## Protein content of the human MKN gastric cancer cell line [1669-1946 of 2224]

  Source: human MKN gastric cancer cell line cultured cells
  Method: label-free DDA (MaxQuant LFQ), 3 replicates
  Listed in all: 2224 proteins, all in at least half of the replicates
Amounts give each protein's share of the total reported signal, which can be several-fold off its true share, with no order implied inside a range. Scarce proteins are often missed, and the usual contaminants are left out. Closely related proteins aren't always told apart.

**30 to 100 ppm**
  ABR [Q12979]
  ACADM [P11310]
  ACOT9 [Q9Y305]
  ADD1 [P35611]
  AK4 [P27144]
  AKR1C2 [P52895]
  APOOL [Q6UXV4]
  ARFGAP1 [Q8N6T3]
  ASAH1 [Q13510]
  BANF1 [O75531]
  BOP1 [Q14137]
  BUD31 [P41223]
  CARMIL1 [Q5VZK9]
  CCDC12 [Q8WUD4]
  CCDC86 [Q9H6F5]
  CDK5 [Q00535]
  CGAS [Q8N884]
  CIRBP [K7ELT6]
  CLPTM1L [Q96KA5]
  COPG2 [Q9UBF2]
  COPS5 [Q92905]
  COPS7A [Q9UBW8]
  CPOX [P36551]
  CPT2 [P23786]
  CSNK1A1 [P48729]
  CTSA [P10619]
  CUL3 [Q13618]
  CYP2S1 [Q96SQ9]
  DDRGK1 [Q96HY6]
  DENR [O43583]
  DIMT1 [Q9UNQ2]
  DNAJA3 [Q96EY1]
  DNAJC9 [Q8WXX5]
  DRG2 [P55039]
  DTYMK [P23919]
  DYNC1LI2 [O43237]
  EIF2AK2 [P19525]
  EIF2B3 [Q9NR50]
  EMC7 [Q9NPA0]
  EML4 [Q9HC35]
  ERP44 [Q9BS26]
  FAR1 [Q8WVX9]
  FKBP11 [Q9NYL4]
  GAR1 [Q9NY12]
  GCSH [P23434]
  GET4 [Q7L5D6]
  GNL3 [Q9BVP2]
  GOLPH3 [Q9H4A6]
  GPT2 [Q8TD30]
  GRB2 [P62993]
  GYS1 [P13807]
  HEBP1 [Q9NRV9]
  ITPR3 [Q14573]
  KLC2 [Q9H0B6]
  LBR [Q14739]
  LYAR [Q9NX58]
  LYPLA1 [O75608]
  MAN2A1 [Q16706]
  MAOA [P21397]
  MAP2K3 [P46734]
  MGAT4B [Q9UQ53]
  MMUT [P22033]
  MPST [P25325]
  MRI1 [Q9BV20]
  MRPL1 [Q9BYD6]
  MRPL38 [Q96DV4]
  MRPL41 [Q8IXM3]
  MSI2 [Q96DH6]
  MTA1 [Q13330]
  MYO1B [O43795]
  MYO1E [Q12965]
  NDUFA8 [P51970]
  NDUFAF2 [Q8N183]
  NHP2 [Q9NX24]
  NHSL3 [Q9P206]
  NIF3L1 [Q9GZT8]
  NIP7 [Q9Y221]
  NOB1 [Q9ULX3]
  NOSIP [Q9Y314]
  NRDC [O43847]
  NUBP2 [Q9Y5Y2]
  NUDCD2 [Q8WVJ2]
  NUP107 [P57740]
  NUP98 [P52948]
  OCIAD2 [Q56VL3]
  OSBPL8 [Q9BZF1]
  P4HA2 [O15460]
  PAFAH1B3 [Q15102]
  PCYT2 [Q99447]
  PDCD4 [Q53EL6]
  PELP1 [Q8IZL8]
  PGP [A6NDG6]
  PITPNA [Q00169]
  PLAA [Q9Y263]
  PNO1 [Q9NRX1]
  POLDIP3 [Q9BY77]
  POLR2A [P24928]
  PPIC [P45877]
  PPP4C [P60510]
  PPP6C [O00743]
  PTP4A2 [Q12974]
  PYCR3 [Q53H96]
  QDPR [P09417]
  RABL6 [Q3YEC7]
  RAD23A [P54725]
  RDX [P35241]
  RMI1 [Q9H9A7]
  RRP1B [Q14684]
  RRS1 [Q15050]
  RTRAF [Q9Y224]
  SAMM50 [Q9Y512]
  SART3 [Q15020]
  SCAF4 [O95104]
  SEC11A [P67812]
  SEC24D [O94855]
  SEH1L [Q96EE3]
  SEPTIN10 [Q9P0V9]
  SF3B6 [Q9Y3B4]
  SHTN1 [A0MZ66]
  SKIC3 [Q6PGP7]
  SLC25A4 [P12235]
  SOD2 [P04179]
  SPTLC1 [O15269]
  SPTLC2 [O15270]
  SRSF10 [O75494]
  STAT6 [P42226]
  STK26 [Q9P289]
  STOM [P27105]
  STT3B [Q8TCJ2]
  SUCLG2 [Q96I99]
  TBCD [Q9BTW9]
  TBL3 [Q12788]
  TFCP2 [Q12800]
  THOC2 [Q8NI27]
  TMEM165 [Q9HC07]
  TP53BP1 [Q12888]
  TXLNA [P40222]
  UBE4A [Q14139]
  UFL1 [O94874]
  UHRF1 [Q96T88]
  UPK1B [O75841]
  USP15 [Q9Y4E8]
  VKORC1L1 [Q8N0U8]
  VPS4B [O75351]
  WDR36 [Q8NI36]
  WDR77 [Q9BQA1]
  ZC3H15 [Q8WU90]

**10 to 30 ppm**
  ABHD11 [Q8NFV4]
  ABHD12 [Q8N2K0]
  ACADSB [P45954]
  ACBD3 [Q9H3P7]
  ADAM10 [O14672]
  ADPGK [Q9BRR6]
  AFG3L2 [Q9Y4W6]
  AGL [P35573]
  AHCYL1 [O43865]
  ALDH5A1 [P51649]
  ANLN [Q9NQW6]
  APOBEC3C [Q9NRW3]
  APOO [Q9BUR5]
  ATP13A1 [Q9HD20]
  ATP6V1E1 [P36543]
  CBFB [Q13951]
  CC2D1A [Q6P1N0]
  CCDC124 [Q96CT7]
  CDK2 [P24941]
  CERS2 [Q96G23]
  CIAO1 [O76071]
  CLPTM1 [O96005]
  CPSF3 [Q9UKF6]
  CST3 [P01034]
  CSTF3 [Q12996]
  CTBP2 [P56545]
  CUL4B [Q13620]
  DCTPP1 [Q9H773]
  DHX16 [O60231]
  DLG3 [Q92796]
  DNAJC11 [Q9NVH1]
  DOCK7 [Q96N67]
  DYNLRB1/DYNLRB2 [Q9NP97]
  EHD2 [Q9NZN4]
  ENOPH1 [Q9UHY7]
  ERAP1 [Q9NZ08]
  ERAP2 [Q6P179]
  ERLIN1 [O75477]
  ERLIN2 [O94905]
  FADD [Q13158]
  FANCI [Q9NVI1]
  FIP1L1 [Q6UN15]
  FIS1 [Q9Y3D6]
  FKBP10 [Q96AY3]
  FOXRED1 [Q96CU9]
  FXR2 [P51116]
  GAK [O14976]
  GATAD2A [Q86YP4]
  GATAD2B [Q8WXI9]
  GLA [P06280]
  GMFB [P60983]
  GMPPB [Q9Y5P6]
  GNG12 [Q9UBI6]
  GSTK1 [Q9Y2Q3]
  HEXA [P06865]
  HINT2 [Q9BX68]
  IDI1 [Q13907]
  IGBP1 [P78318]
  KGD4 [P82909]
  KIF2C [Q99661]
  LANCL2 [Q9NS86]
  MFAP1 [P55081]
  MRPL14 [Q6P1L8]
  MRPL39 [Q9NYK5]
  MRPL4 [Q9BYD3]
  MRPL44 [Q9H9J2]
  MRPL9 [Q9BYD2]
  MRPS34 [P82930]
  MRPS35 [P82673]
  MTX1 [Q13505]
  MYH14 [Q7Z406]
  NDUFA4 [O00483]
  NEMF [O60524]
  NFS1 [Q9Y697]
  NHLRC2 [Q8NBF2]
  NLE1 [Q9NVX2]
  NOP9 [Q86U38]
  NRBP1 [Q9UHY1]
  NT5DC1 [Q5TFE4]
  NUFIP2 [Q7Z417]
  NUP160 [Q12769]
  NUP85 [Q9BW27]
  OGFR [Q9NZT2]
  OSTF1 [Q92882]
  PATL1 [Q86TB9]
  PC [P11498]
  PCCA [P05165]
  PDLIM7 [Q9NR12]
  PDS5B [Q9NTI5]
  PHF5A [Q7RTV0]
  PLPBP [O94903]
  POLD2 [P49005]
  PPFIA1 [Q13136]
  PPIH [O43447]
  PRPSAP1 [Q14558]
  PRXL2A [Q9BRX8]
  PSMD9 [O00233]
  PSMG1 [O95456]
  PSMG3 [Q9BT73]
  RABGGTA [Q92696]
  RCL1 [Q9Y2P8]
  RELA [Q04206]
  RHEB [Q15382]
  RMDN3 [Q96TC7]
  RRAS [P10301]
  SEC24A [O95486]
  SELENOI [Q9C0D9]
  SHPK [Q9UHJ6]
  SLC38A2 [Q96QD8]
  SMCHD1 [A6NHR9]
  SNX2 [O60749]
  SNX6 [Q9UNH7]
  SPCS2 [Q15005]
  STAG2 [Q8N3U4]
  STAM [Q92783]
  SULT1A1 [P50225]
  SUPT5H [O00267]
  SUPV3L1 [Q8IYB8]
  TAX1BP3 [O14907]
  TFAM [Q00059]
  TNPO3 [Q9Y5L0]
  TPP1 [O14773]
  TRIP12 [Q14669]
  UBAP2 [Q5T6F2]
  UBE3A [Q05086]
  UTP18 [Q9Y5J1]
  VPS53 [Q5VIR6]
  WDHD1 [O75717]
  YTHDF2 [Q9Y5A9]
  ZC3HAV1 [Q7Z2W4]
  ZCCHC8 [Q6NZY4]